# Mouse RAW 264.7 macrophages: 24 h lipopolysaccharide stimulation versus unstimulated cells, whole-cell proteome

RAW 264.7 mouse macrophages in serum-free medium were stimulated for 24 h with bacterial lipopolysaccharide (LPS) and compared with unstimulated cells. LPS signals through Toll-like receptor 4 to activate NF-κB and type I interferon responses. Whole-cell lysates were measured by label-free mass spectrometry.

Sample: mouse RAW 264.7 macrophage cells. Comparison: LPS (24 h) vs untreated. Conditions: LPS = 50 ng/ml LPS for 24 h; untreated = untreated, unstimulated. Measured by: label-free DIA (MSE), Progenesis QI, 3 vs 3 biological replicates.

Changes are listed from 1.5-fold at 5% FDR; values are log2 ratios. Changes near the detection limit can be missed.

Of 1129 proteins compared, 43 were higher and 21 lower in “LPS” than in “untreated”.

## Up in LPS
Marcks Myristoylated alanine-rich C-kinase substrate; +9.7, 3/3 agree
Lig4 DNA ligase 4; +3.1, 3/3 agree
Isg20 Interferon-stimulated gene 20 kDa protein; +2.8, 3/3 agree
Ptgs2 Prostaglandin G/H synthase 2; +2.4, 3/3 agree
Acod1 Cis-aconitate decarboxylase; +2.3, 3/3 agree
Marcksl1 MARCKS-related protein; +2.3, 3/3 agree
Znf277 Zinc finger protein 277; +2.2, 3/3 agree
Sqstm1 Sequestosome-1; +2.1, 3/3 agree
Gbp3 Guanylate-binding protein 3; +1.8, 3/3 agree
Il1rn Interleukin-1 receptor antagonist protein; +1.7, 3/3 agree
Ifih1 Interferon-induced helicase C domain-containing protein 1; +1.7, 3/3 agree
Plek Pleckstrin; +1.5, 3/3 agree
Hsd17b12 Very-long-chain 3-oxoacyl-CoA reductase; +1.5, 3/3 agree
Nos2 Nitric oxide synthase, inducible; +1.5, 3/3 agree
Gbp1 Guanylate-binding protein 1; +1.5, 3/3 agree
Fam177a1 Protein FAM177A1; +1.5, 3/3 agree
Rab3gap2 Rab3 GTPase-activating protein non-catalytic subunit; +1.4, 3/3 agree
Ctsl Procathepsin L; +1.4, 3/3 agree
Pik3cb Phosphatidylinositol 4,5-bisphosphate 3-kinase catalytic subunit beta isoform; +1.2, 3/3 agree
Srsf4 Serine/arginine-rich splicing factor 4; +1.2, 3/3 agree
Cd180 CD180 antigen; +1.2, 3/3 agree
Ifi204/Pyhin1 Interferon-activable protein 204; +1.2, 3/3 agree
Slc25a11 Mitochondrial 2-oxoglutarate/malate carrier protein; +1.1, 3/3 agree
Ifi44 Interferon-induced protein 44; +1.1, 3/3 agree
Hnrnpul1 Heterogeneous nuclear ribonucleoprotein U-like protein 1; +1.0, 3/3 agree
Pnp Purine nucleoside phosphorylase; +1.0, 3/3 agree
Cmpk2/Ccr8 UMP-CMP kinase 2, mitochondrial; +1.0, 3/3 agree
Map4k4 Mitogen-activated protein kinase kinase kinase kinase 4; +1.0, 3/3 agree
Nin Ninein; +1.0, 3/3 agree
Cdca8 Borealin; +0.8, 3/3 agree
Anp32b Acidic leucine-rich nuclear phosphoprotein 32 family member B; +0.8, 3/3 agree
Nwd1 NACHT domain- and WD repeat-containing protein 1; +0.8, 3/3 agree
Sugp2 SURP and G-patch domain-containing protein 2; +0.8, 3/3 agree
Psmb8 Proteasome subunit beta type-8; +0.8, 3/3 agree
Lgals3bp Galectin-3-binding protein; +0.8, 3/3 agree
Znf518a Zinc finger protein 518A; +0.7, 3/3 agree
Rbbp4 Histone-binding protein RBBP4; +0.7, 3/3 agree
Sod2 Superoxide dismutase [Mn], mitochondrial; +0.7, 3/3 agree
Slc25a3 Solute carrier family 25 member 3; +0.7, 3/3 agree
Irgm1 Immunity-related GTPase family M protein 1; +0.6, 3/3 agree
Sbf2 Myotubularin-related protein 13; +0.6, 3/3 agree
Slc25a5 ADP/ATP translocase 2; +0.6, 3/3 agree
Hgd Homogentisate 1,2-dioxygenase; +0.6, 3/3 agree

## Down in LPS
Kpna2 Importin subunit alpha-1; -5.1, 3/3 agree
Psmb6 Proteasome subunit beta type-6; -3.7, 3/3 agree
Get3 ATPase GET3; -2.4, 3/3 agree
Arhgap23 Rho GTPase-activating protein 23; -2.2, 3/3 agree
Ttbk1 Tau-tubulin kinase 1; -2.0, 3/3 agree
Stag2 Cohesin subunit SA-2; -1.9, 3/3 agree
Fv4 Retrovirus-related Env polyprotein from Fv-4 locus; -1.7, 3/3 agree
Smc6 Structural maintenance of chromosomes protein 6; -1.4, 3/3 agree
Aimp1 Aminoacyl tRNA synthase complex-interacting multifunctional protein 1; -1.3, 3/3 agree
Tpd52l1 Tumor protein D53; -1.3, 3/3 agree
Rab4a/Rab4b Ras-related protein Rab-4A; -1.1, 3/3 agree
Inpp5a Inositol polyphosphate-5-phosphatase A; -1.0, 3/3 agree
Csrp1 Cysteine and glycine-rich protein 1; -0.9, 3/3 agree
Psmc6 26S proteasome regulatory subunit 10B; -0.9, 3/3 agree
Selenbp1/Selenbp2 Methanethiol oxidase; -0.8, 3/3 agree
Acat2 Acetyl-CoA acetyltransferase, cytosolic; -0.8, 3/3 agree
Pfkm ATP-dependent 6-phosphofructokinase, muscle type; -0.7, 3/3 agree
D1Pas1 Putative ATP-dependent RNA helicase Pl10; -0.7, 3/3 agree
Gnb1 Guanine nucleotide-binding protein G(I)/G(S)/G(T) subunit beta-1; -0.7, 3/3 agree
Ap2b1 AP-2 complex subunit beta; -0.7, 3/3 agree
Anp32e Acidic leucine-rich nuclear phosphoprotein 32 family member E; -0.6, 3/3 agree

The increases form a recognisable macrophage activation programme: inducible nitric oxide synthase, prostaglandin synthase 2, cis-aconitate decarboxylase, interferon-stimulated proteins (ISG20, GBP1, GBP3, IFIH1, IFI44, IFI204, CMPK2) and the immunoproteasome subunit PSMB8. MARCKS and MARCKS-related protein also rise. MARCKS is barely detected in unstimulated cells, so its very large fold change is imprecise.